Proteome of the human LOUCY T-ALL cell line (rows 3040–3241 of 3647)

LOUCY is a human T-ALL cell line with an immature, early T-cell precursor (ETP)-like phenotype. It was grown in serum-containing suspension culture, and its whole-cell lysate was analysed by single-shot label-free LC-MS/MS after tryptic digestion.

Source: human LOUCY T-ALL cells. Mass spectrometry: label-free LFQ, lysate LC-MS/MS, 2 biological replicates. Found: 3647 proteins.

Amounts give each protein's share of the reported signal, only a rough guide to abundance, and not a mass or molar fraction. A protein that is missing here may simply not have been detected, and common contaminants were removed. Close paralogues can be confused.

Gene	Protein id	Name	Amount (ppm)
LPCAT3	Q6P1A2	Lysophospholipid acyltransferase 5	7.6
FBXO22	Q8NEZ5	F-box only protein 22	7.6
RPTOR	Q8N122	Regulatory-associated protein of mTOR	7.6
MRPS34	P82930	Small ribosomal subunit protein mS34	7.6
MAPK3/MAPK4/MAPK6	P27361	Mitogen-activated protein kinase 3	7.5
ACTR8	Q9H981	Actin-related protein 8	7.5
MPG	P29372	DNA-3-methyladenine glycosylase	7.5
PPP1R10	Q96QC0	Serine/threonine-protein phosphatase 1 regulatory subunit 10	7.5
ERMP1	Q7Z2K6	Endoplasmic reticulum metallopeptidase 1	7.5
CDC27	P30260	Cell division cycle protein 27 homolog	7.5
KLC4	Q9NSK0	Kinesin light chain 4	7.4
NOB1	Q9ULX3	RNA-binding protein NOB1	7.4
RAI1	Q7Z5J4	Retinoic acid-induced protein 1	7.4
PLEKHO2	Q8TD55	Pleckstrin homology domain-containing family O member 2	7.4
CHLSN	Q9BRJ6	Protein cholesin	7.4
NAA16	Q6N069	N-alpha-acetyltransferase 16, NatA auxiliary subunit	7.4
GPALPP1	Q8IXQ4	GPALPP motifs-containing protein 1	7.4
C2CD5	Q86YS7	C2 domain-containing protein 5	7.3
INCENP	Q9NQS7	Inner centromere protein	7.3
DHRS4/DHRS4L1	Q9BTZ2	Dehydrogenase/reductase SDR family member 4	7.3
PTTG1IP	P53801	Pituitary tumor-transforming gene 1 protein-interacting protein	7.3
TAF4/TAF4B	O00268	Transcription initiation factor TFIID subunit 4	7.3
SBDS	Q9Y3A5	Ribosome maturation protein SBDS	7.3
ELMO2	Q96JJ3	Engulfment and cell motility protein 2	7.3
ZHX2	Q9Y6X8	Zinc fingers and homeoboxes protein 2	7.2
GALE	Q14376	UDP-glucose 4-epimerase	7.2
PURB	Q96QR8	Transcriptional regulator protein Pur-beta	7.2
DIP2B/DIP2A	Q9P265	Disco-interacting protein 2 homolog B	7.2
CDCA7L	Q96GN5	Cell division cycle-associated 7-like protein	7.2
YME1L1	Q96TA2	ATP-dependent zinc metalloprotease YME1L1	7.2
CHUK	O15111	Inhibitor of nuclear factor kappa-B kinase subunit alpha	7.2
TBC1D10A	Q9BXI6	TBC1 domain family member 10A	7.2
TPP1	O14773	Tripeptidyl-peptidase 1	7.2
RPUSD2	Q8IZ73	Pseudouridylate synthase RPUSD2	7.1
STAG1	Q8WVM7	Cohesin subunit SA-1	7.1
TOP3A	Q13472	DNA topoisomerase 3-alpha	7.1
ARFGAP1	Q8N6T3	ADP-ribosylation factor GTPase-activating protein 1	7.1
C5orf22	Q49AR2	UPF0489 protein C5orf22	7.1
TDP1	Q9NUW8	Tyrosyl-DNA phosphodiesterase 1	7.1
LDB1/LDB2	Q86U70	LIM domain-binding protein 1	7.1
TDP2	O95551	Tyrosyl-DNA phosphodiesterase 2	7.1
ACBD6	Q9BR61	Acyl-CoA-binding domain-containing protein 6	7.1
SNAPIN	O95295	SNARE-associated protein Snapin	7.1
PLCB2	Q00722	1-phosphatidylinositol 4,5-bisphosphate phosphodiesterase beta-2	7
CASP6	P55212	Caspase-6	7
TSSC4	Q9Y5U2	U5 small nuclear ribonucleoprotein TSSC4	7
EXOC6	Q8TAG9	Exocyst complex component 6	7
TAMM41	Q96BW9	Phosphatidate cytidylyltransferase, mitochondrial	7
DDX51	Q8N8A6	ATP-dependent RNA helicase DDX51	7
SQSTM1	Q13501	Sequestosome-1	7
CBX2	Q14781	Chromobox protein homolog 2	7
RLIG1	Q8N999	RNA ligase 1	7
BCL10	O95999	B-cell lymphoma/leukemia 10	7
RUFY1/RUFY2	Q96T51	RUN and FYVE domain-containing protein 1	6.9
ABR	Q12979	Active breakpoint cluster region-related protein	6.9
GBP1/GBP2	P32455	Guanylate-binding protein 1	6.9
TRIM21	P19474	E3 ubiquitin-protein ligase TRIM21	6.9
POLE4	Q9NR33	DNA polymerase epsilon subunit 4	6.9
EYA3	Q99504	Protein phosphatase EYA3	6.9
DIPK2A	Q8NDZ4	Divergent protein kinase domain 2A	6.9
NKAP/NKAPL	Q8N5F7	NF-kappa-B-activating protein	6.8
WDR44	Q5JSH3	WD repeat-containing protein 44	6.8
CD244	Q9BZW8	Natural killer cell receptor 2B4	6.8
CCNB1	P14635	G2/mitotic-specific cyclin-B1	6.8
PCF11	O94913	Pre-mRNA cleavage complex 2 protein Pcf11	6.8
DSN1	Q9H410	Kinetochore-associated protein DSN1 homolog	6.7
PEF1	Q9UBV8	Peflin	6.7
PSMG4	Q5JS54	Proteasome assembly chaperone 4	6.7
DHPS	P49366	Deoxyhypusine synthase	6.7
MANBA	O00462	Beta-mannosidase	6.7
RABEP2	Q9H5N1	Rab GTPase-binding effector protein 2	6.7
SP100/SP140L	P23497	Nuclear autoantigen Sp-100	6.6
ZC3H13	Q5T200	Zinc finger CCCH domain-containing protein 13	6.6
AKT1	P31749	RAC-alpha serine/threonine-protein kinase	6.6
MRPL11	Q9Y3B7	Large ribosomal subunit protein uL11m	6.6
PHKA2	P46019	Phosphorylase b kinase regulatory subunit alpha, liver isoform	6.6
CDC26	Q8NHZ8	Anaphase-promoting complex subunit CDC26	6.5
SAMD1	Q6SPF0	Sterile alpha motif domain-containing protein 1	6.5
UQCRQ	O14949	Cytochrome b-c1 complex subunit 8	6.5
PIK3CD	O00329	Phosphatidylinositol 4,5-bisphosphate 3-kinase catalytic subunit delta isoform	6.5
FAS	P25445	Tumor necrosis factor receptor superfamily member 6	6.5
NUF2	Q9BZD4	Kinetochore protein Nuf2	6.5
MPZL1	O95297	Myelin protein zero-like protein 1	6.5
CD320	Q9NPF0	CD320 antigen	6.5
NR2C2AP	Q86WQ0	Nuclear receptor 2C2-associated protein	6.5
NDUFA2	O43678	NADH dehydrogenase [ubiquinone] 1 alpha subcomplex subunit 2	6.5
CABIN1	Q9Y6J0	Calcineurin-binding protein cabin-1	6.5
ARID4B	Q4LE39	AT-rich interactive domain-containing protein 4B	6.5
LDAH	Q9H6V9	Lipid droplet-associated hydrolase	6.5
MRPL48	Q96GC5	Large ribosomal subunit protein mL48	6.5
OCC1	Q8TAD7	Overexpressed in colon carcinoma 1 protein	6.4
WDR3	Q9UNX4	WD repeat-containing protein 3	6.4
RING1	Q06587	E3 ubiquitin-protein ligase RING1	6.4
KDM3A	Q9Y4C1	Lysine-specific demethylase 3A	6.4
PREB	Q9HCU5	Guanine nucleotide-exchange factor SEC12	6.4
ANTXR2/ANTXR1	P58335	Anthrax toxin receptor 2	6.4
RIN3	Q8TB24	Ras and Rab interactor 3	6.4
GCAT	O75600	2-amino-3-ketobutyrate coenzyme A ligase, mitochondrial	6.4
RAB22A/RAB31	Q9UL26	Ras-related protein Rab-22A	6.4
VPS37B	Q9H9H4	Vacuolar protein sorting-associated protein 37B	6.4
MRPL37	Q9BZE1	Large ribosomal subunit protein mL37	6.4
PTRHD1	Q6GMV3	Putative peptidyl-tRNA hydrolase PTRHD1	6.4
NDUFAF3	Q9BU61	NADH dehydrogenase [ubiquinone] 1 alpha subcomplex assembly factor 3	6.3
CCDC86	Q9H6F5	Coiled-coil domain-containing protein 86	6.3
ENAH	Q8N8S7	Protein enabled homolog	6.3
MEN1	O00255	Menin	6.3
ARL2	P36404	ADP-ribosylation factor-like protein 2	6.3
PTER	Q96BW5	N-acetyltaurine hydrolase	6.3
ITM2C	Q9NQX7	Integral membrane protein 2C	6.3
ZMIZ1/ZMIZ2	Q9ULJ6	Zinc finger MIZ domain-containing protein 1	6.3
DPP7	Q9UHL4	Dipeptidyl peptidase 2	6.3
FERMT2	Q96AC1	Fermitin family homolog 2	6.2
LRWD1	Q9UFC0	Leucine-rich repeat and WD repeat-containing protein 1	6.2
FOXP1	Q9H334	Forkhead box protein P1	6.2
PHF3	Q92576	PHD finger protein 3	6.2
MBD1	Q9UIS9	Methyl-CpG-binding domain protein 1	6.2
NSUN6	Q8TEA1	tRNA (cytosine(72)-C(5))-methyltransferase NSUN6	6.2
CD38	P28907	ADP-ribosyl cyclase/cyclic ADP-ribose hydrolase 1	6.2
MARK3	P27448	MAP/microtubule affinity-regulating kinase 3	6.2
CDK7/DCLK3	P50613	Cyclin-dependent kinase 7	6.2
NDC1	Q9BTX1	Nucleoporin NDC1	6.2
TOMM5	Q8N4H5	Mitochondrial import receptor subunit TOM5 homolog	6.1
IRF2	P14316	Interferon regulatory factor 2	6.1
STXBP3	O00186	Syntaxin-binding protein 3	6.1
ABCF3	Q9NUQ8	ATP-binding cassette sub-family F member 3	6.1
NBEAL2	Q6ZNJ1	Neurobeachin-like protein 2	6.1
COMMD3	Q9UBI1	COMM domain-containing protein 3	6.1
TTF2	Q9UNY4	Transcription termination factor 2	6.1
NLN	Q9BYT8	Neurolysin, mitochondrial	6.1
RNF138	Q8WVD3	E3 ubiquitin-protein ligase RNF138	6.1
MED1	Q15648	Mediator of RNA polymerase II transcription subunit 1	6
LZTFL1	Q9NQ48	Leucine zipper transcription factor-like protein 1	6
CDC23	Q9UJX2	Cell division cycle protein 23 homolog	6
H6PD	O95479	GDH/6PGL endoplasmic bifunctional protein	6
PUM3	Q15397	Pumilio homolog 3	6
INTS13	Q9NVM9	Integrator complex subunit 13	6
PNISR	Q8TF01	Arginine/serine-rich protein PNISR	6
TNRC6C/TNRC6A	Q9HCJ0	Trinucleotide repeat-containing gene 6C protein	5.9
NFYA	P23511	Nuclear transcription factor Y subunit alpha	5.9
UBE2R2	Q712K3	Ubiquitin-conjugating enzyme E2 R2	5.9
SMPD4	Q9NXE4	Sphingomyelin phosphodiesterase 4	5.9
DDX41	Q9UJV9	Probable ATP-dependent RNA helicase DDX41	5.9
NRROS	Q86YC3	Transforming growth factor beta activator LRRC33	5.9
PIP4K2C	Q8TBX8	Phosphatidylinositol 5-phosphate 4-kinase type-2 gamma	5.9
MAP1A	P78559	Microtubule-associated protein 1A	5.8
MRPS27	Q92552	Small ribosomal subunit protein mS27	5.8
ARID3A	Q99856	AT-rich interactive domain-containing protein 3A	5.8
PPP1R9B	Q96SB3	Neurabin-2	5.8
MT-ATP8	P03928	ATP synthase F(0) complex subunit 8	5.8
RPE/RPEL1	Q96AT9	Ribulose-phosphate 3-epimerase	5.8
NFKBIB	Q15653	NF-kappa-B inhibitor beta	5.8
MAP7D1	Q3KQU3	MAP7 domain-containing protein 1	5.8
CNOT7	Q9UIV1	CCR4-NOT transcription complex subunit 7	5.8
GNB1L	Q9BYB4	Guanine nucleotide-binding protein subunit beta-like protein 1	5.8
FRYL	O94915	Protein furry homolog-like	5.8
TAF8	Q7Z7C8	Transcription initiation factor TFIID subunit 8	5.8
PPFIA1	Q13136	Liprin-alpha-1	5.8
BUB1	O43683	Mitotic checkpoint serine/threonine-protein kinase BUB1	5.8
LRCH4	O75427	Leucine-rich repeat and calponin homology domain-containing protein 4	5.8
SMC5	Q8IY18	Structural maintenance of chromosomes protein 5	5.8
GCNT1	Q02742	Beta-1,3-galactosyl-O-glycosyl-glycoprotein beta-1,6-N-acetylglucosaminyltransferase	5.8
TRUB1	Q8WWH5	Pseudouridylate synthase TRUB1	5.8
PIAS2/PIAS1	O75928	E3 SUMO-protein ligase PIAS2	5.8
PHKB	Q93100	Phosphorylase b kinase regulatory subunit beta	5.7
STX4	Q12846	Syntaxin-4	5.7
SYNE2	Q8WXH0	Nesprin-2	5.7
HAUS6	Q7Z4H7	HAUS augmin-like complex subunit 6	5.7
PALM	O75781	Paralemmin-1	5.7
INPPL1	O15357	Phosphatidylinositol 3,4,5-trisphosphate 5-phosphatase 2	5.7
YARS2	Q9Y2Z4	Tyrosine--tRNA ligase, mitochondrial	5.7
GOSR1	O95249	Golgi SNAP receptor complex member 1	5.7
LLGL1	Q15334	Lethal(2) giant larvae protein homolog 1	5.7
AFG2A	Q8NB90	ATPase family gene 2 protein homolog A	5.6
KAT8	Q9H7Z6	Histone acetyltransferase KAT8	5.6
EIF2D	P41214	Eukaryotic translation initiation factor 2D	5.6
MYO5A/MYO5C	Q9Y4I1	Unconventional myosin-Va	5.6
TTC38	Q5R3I4	Tetratricopeptide repeat protein 38	5.6
SENP3	Q9H4L4	Sentrin-specific protease 3	5.5
RAB33A	Q14088	Ras-related protein Rab-33A	5.5
SNTB1	Q13884	Beta-1-syntrophin	5.5
CWC27	Q6UX04	Spliceosome-associated protein CWC27 homolog	5.5
REL	Q04864	Proto-oncogene c-Rel	5.5
NUDCD3	Q8IVD9	NudC domain-containing protein 3	5.5
RAD18	Q9NS91	E3 ubiquitin-protein ligase RAD18	5.4
KIAA2013	Q8IYS2	Uncharacterized protein KIAA2013	5.4
RINT1	Q6NUQ1	RAD50-interacting protein 1	5.4
LUZP1	Q86V48	Leucine zipper protein 1	5.4
TATDN1	Q6P1N9	Deoxyribonuclease TATDN1	5.4
HECTD1	Q9ULT8	E3 ubiquitin-protein ligase HECTD1	5.4
DCAF13	Q9NV06	DDB1- and CUL4-associated factor 13	5.4
PTPN2	P17706	Tyrosine-protein phosphatase non-receptor type 2	5.3
RPS27L	Q71UM5	Ribosomal protein eS27-like	5.3
P3H1	Q32P28	Prolyl 3-hydroxylase 1	5.3
RNF214	Q8ND24	RING finger protein 214	5.3
SUZ12	Q15022	Polycomb protein SUZ12	5.3
XPO6	Q96QU8	Exportin-6	5.3
VLDLR	P98155	Very low-density lipoprotein receptor	5.3
BABAM2	Q9NXR7	BRISC and BRCA1-A complex member 2	5.3
SKA3	Q8IX90	Spindle and kinetochore-associated protein 3	5.3
DMAP1	Q9NPF5	DNA methyltransferase 1-associated protein 1	5.2
MRPS17	Q9Y2R5	Small ribosomal subunit protein uS17m	5.2
POLR1G	O15446	DNA-directed RNA polymerase I subunit RPA34	5.2